## NUDT2 – Nudix hydrolase 2 in Arabidopsis thaliana [Q94B74]

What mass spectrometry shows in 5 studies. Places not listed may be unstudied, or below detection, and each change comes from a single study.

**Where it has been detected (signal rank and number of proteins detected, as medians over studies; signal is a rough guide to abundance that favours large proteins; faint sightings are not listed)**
- leaf | #2300 of 4300 (1 study)
- seed | #4200 of 7800 (1 study)
- whole plant | #6700 of 10000 (1 study)

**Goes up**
- Arabidopsis thaliana Col-0 plants; nitrogen starvation vs control with nitrogen: quantified only in nitrogen starvation (n=4)
- Arabidopsis thaliana plants; nitrogen starvation vs control with nitrogen, in atg5 knockout: quantified only in atg5 N starvation (n=4)
- Arabidopsis thaliana plants; nitrogen starvation vs control with nitrogen, in atg7 knockout: quantified only in atg7 N starvation (n=4)
- Arabidopsis thaliana plants; nitrogen starvation vs control with nitrogen, in atg8 nine-gene mutant: quantified only in atg8 N starvation (n=4)

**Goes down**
- leaves of mature rosette of Arabidopsis thaliana; ciaf1-1 mutant vs wild type Col-0: 1.3× (n=2)